Title: Protein RETICULATA-RELATED 2, chloroplastic (RER2), Arabidopsis thaliana [Q9C9Z3]

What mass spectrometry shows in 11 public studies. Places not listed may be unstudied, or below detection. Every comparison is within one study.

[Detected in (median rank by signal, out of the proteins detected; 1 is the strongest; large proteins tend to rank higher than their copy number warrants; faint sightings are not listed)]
root — no. 1300 of 7100 (4 studies, 800 to 1700)
shoot — no. 1900 of 5300 (2 studies, 1600 to 2200)
seed — no. 3000 of 7800 (1 study)
cultured cells — no. 2500 of 5100 (2 studies, 2000 to 3000)
cell suspension culture — no. 3300 of 4800 (1 study)
whole plant — no. 6800 of 10000 (1 study)

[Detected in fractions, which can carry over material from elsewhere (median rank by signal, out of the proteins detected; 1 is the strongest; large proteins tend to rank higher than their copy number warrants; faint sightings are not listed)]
seed, polysomes — no. 1800 of 6400 (1 study)

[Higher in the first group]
nitrogen starvation vs control with nitrogen — Arabidopsis thaliana Col-0 plants — quantified only in nitrogen starvation (n=4)
nitrogen starvation vs control with nitrogen, in atg5 knockout — Arabidopsis thaliana plants — quantified only in atg5 N starvation (n=4)

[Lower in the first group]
light-grown vs dark-grown — Arabidopsis thaliana cell suspension cultures — quantified only in dark (n=4)